== Caenorhabditis elegans cpg-2 (Chondroitin proteoglycan-2) ==

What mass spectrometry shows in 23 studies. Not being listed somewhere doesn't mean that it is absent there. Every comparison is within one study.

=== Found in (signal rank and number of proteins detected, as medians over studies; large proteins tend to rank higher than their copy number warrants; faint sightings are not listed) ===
whole body [no. 500 of 4700 (7 studies, 140 to 1000)]
whole organism [no. 670 of 4500 (5 studies, 400 to 2500)]
young adult [no. 430 of 1100 (2 studies, 420 to 440)]
whole worm [no. 630 of 1400 (1 study)]
adult worm [no. 1200 of 1900 (1 study)]
whole animal [no. 2100 of 4700 (4 studies, 300 to 3000)]

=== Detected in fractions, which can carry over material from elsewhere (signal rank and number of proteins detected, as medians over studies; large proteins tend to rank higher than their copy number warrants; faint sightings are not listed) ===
whole-animal lysate, soluble fraction [no. 740 of 4000 (1 study)]

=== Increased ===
adult day 5 vs adult day 1 [single whole adult Caenorhabditis elegans worms]: 1.9-fold (n=11)
day 6 vs day 0, wild type [insoluble protein aggregates from Caenorhabditis elegans]: quantified only in wt D6 (n=3)
day 5 vs day 1 of adulthood, wild type [whole adult C. elegans worms]: 4.5-fold (n=4)
day 15 vs day 1 of adulthood, wild type [whole adult C. elegans worms]: 8.2-fold (n=4)
200 µg/mL silica nanoparticles vs water mock control [whole 4-day-old adult Caenorhabditis elegans EG1285 unc-47p::GFP GABAergic reporter worms]: 1.6-fold (n=6)

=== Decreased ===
adult day 10 vs adult day 5 [single whole adult Caenorhabditis elegans worms]: 1.6-fold (n=10)
daf-2(e1370) vs wild type, both at day 15 of adulthood [whole adult C. elegans worms]: 2.5-fold (n=4)
tif-1A RNAi vs control RNAi at adult day 12 [whole adult Caenorhabditis elegans worms fed E. coli HT115]: 1.6-fold (n=5)